Chlamydomonas reinhardtii Lipid desaturase domain-containing protein (CHLRE_16g673001v5)

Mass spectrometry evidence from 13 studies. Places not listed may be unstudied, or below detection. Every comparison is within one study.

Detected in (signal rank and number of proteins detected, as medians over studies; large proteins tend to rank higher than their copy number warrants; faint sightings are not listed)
cultured cells	no. 1100 of 2600 (11 studies, middle half 890 to 1400)

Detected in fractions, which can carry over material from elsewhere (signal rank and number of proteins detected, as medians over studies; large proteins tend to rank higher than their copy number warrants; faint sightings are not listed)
thylakoids, BN-PAGE gel region	no. 190 of 820 (1 study)
cultured cells, thylakoids	no. 620 of 2200 (1 study)

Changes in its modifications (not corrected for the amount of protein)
S57 phosphorylation (CHLRE_16g673001v5): PetD ΔN vs wild type — Chlamydomonas reinhardtii cells — 6.7x lower (n=4)